MYH14, Myosin heavy chain 14, Bos taurus

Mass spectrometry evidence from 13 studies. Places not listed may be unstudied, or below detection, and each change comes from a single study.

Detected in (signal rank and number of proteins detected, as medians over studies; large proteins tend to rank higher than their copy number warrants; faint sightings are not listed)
- rumen epithelium; rank 74 of 3000 (1 study)
- arcuate nucleus; rank 180 of 4300 (1 study)
- anterior pituitary; rank 210 of 3800 (1 study)
- skeletal muscle; rank 110 of 220 (1 study)
- cerebral cortex; rank 580 of 1200 (1 study)
- blastocyst; rank 830 of 2300 (1 study)
- kidney; rank 1400 of 5200 (1 study)
- embryo; rank 1000 of 1700 (1 study)
- submandibular gland; rank 2100 of 3100 (1 study)

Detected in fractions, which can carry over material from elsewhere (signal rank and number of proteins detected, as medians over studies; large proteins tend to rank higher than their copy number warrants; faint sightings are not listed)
- uterine fluid, extracellular vesicles; rank 200 of 1600 (2 studies, 17 to 380)
- rod outer segments, membranes; rank 610 of 2900 (1 study)
- oviduct, decellularized extracellular matrix; rank 600 of 2500 (1 study)

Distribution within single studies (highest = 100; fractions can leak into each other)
- oviduct decellularized extracellular matrix 100, endometrium decellularized extracellular matrix 38

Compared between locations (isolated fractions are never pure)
- endometrium vs oviduct [Bos taurus decellularized extracellular matrix]: 2.6-fold lower (n=10)